Title: Biodegradative arginine decarboxylase (adiA) in Escherichia coli

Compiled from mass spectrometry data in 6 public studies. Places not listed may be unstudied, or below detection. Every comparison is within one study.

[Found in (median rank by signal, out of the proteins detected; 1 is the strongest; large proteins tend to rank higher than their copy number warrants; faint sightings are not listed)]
cultured cells (Escherichia coli with Eggerthella lenta) [#130 of 1300 (1 study)]

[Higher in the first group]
fur ryhB double deletion vs wild type, aerobic growth, in Escherichia coli K-12 MG1655 cells grown in MOPS glucose minimal medium: quantified only in Δfur ΔryhB aerobic (n=3)
early stationary phase vs exponential phase, in Escherichia coli K-12 DH5α cells grown in M9LB medium: 3.8× (n=3)
tusA deletion vs wild type, in Escherichia coli BW25113 cells grown anaerobically in LB with nitrate: 2.2× (n=3)

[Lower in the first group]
mnmA deletion vs wild type, in Escherichia coli BW25113 cells grown anaerobically in LB with nitrate: 7.1× (n=3)
2,2'-dipyridyl (iron chelation) vs no chelator, in tusA deletion, in Escherichia coli BW25113 cells grown anaerobically in LB with nitrate: 1.8× (n=3)

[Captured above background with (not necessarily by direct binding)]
PL4 probe enrichment vs DMSO, in probe-labelled proteins enriched from live Escherichia coli K12 ΔpdxJ cells: quantified only in PL4 (n=3)
PL5 probe enrichment vs DMSO, in probe-labelled proteins enriched from live Escherichia coli K12 ΔpdxJ cells: quantified only in PL5 (n=3)
PL7 probe enrichment vs DMSO, in probe-labelled proteins enriched from live Escherichia coli K12 ΔpdxJ cells: quantified only in PL7 (n=3)
PL8 probe enrichment vs DMSO, in probe-labelled proteins enriched from live Escherichia coli K12 ΔpdxJ cells: quantified only in PL8 (n=3)

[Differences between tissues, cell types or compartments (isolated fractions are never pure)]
outer membrane vesicles vs parent whole bacteria, in Escherichia coli cultured cells: 1.5× lower (n=3)